ENPP4 – AP3A hydrolase in Gallus gallus

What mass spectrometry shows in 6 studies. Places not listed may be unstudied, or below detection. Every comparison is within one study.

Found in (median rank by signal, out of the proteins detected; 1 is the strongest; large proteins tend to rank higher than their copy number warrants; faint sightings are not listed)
- midbrain	rank 3300 of 5800 (1 study)
- bursa of Fabricius (Gallus gallus with Reticuloendotheliosis virus)	rank 3700 of 5600 (1 study)
- DT40 cells	rank 4000 of 6100 (1 study)

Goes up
- day 15 vs day 1 of chondrogenic culture, in chondrogenic micromass cultures from chicken embryonic limb bud chondroprogenitor cells: 1.9× (n=3)
- day 6 vs day 1 of chondrogenic culture, in chondrogenic micromass cultures from chicken embryonic limb bud chondroprogenitor cells: 1.7× (n=3)

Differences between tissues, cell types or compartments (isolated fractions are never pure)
- migrasomes (collagen) vs cell body, in Gallus gallus embryo cells: 2.2× higher (n=3)
- migrasomes (trypsin) vs cell body, in Gallus gallus embryo cells: 2× higher (n=2)

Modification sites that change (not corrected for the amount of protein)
- S445 phosphorylation (F1N9T9): cold storage at 16 °C for 1 day vs fresh, in chicken embryos (blastoderm): 1.4× higher (n=3)
- S445 phosphorylation (F1N9T9): diapause (cold storage at 16 °C for about a week) vs fresh, in chicken embryos (blastoderm): 1.4× higher (n=3)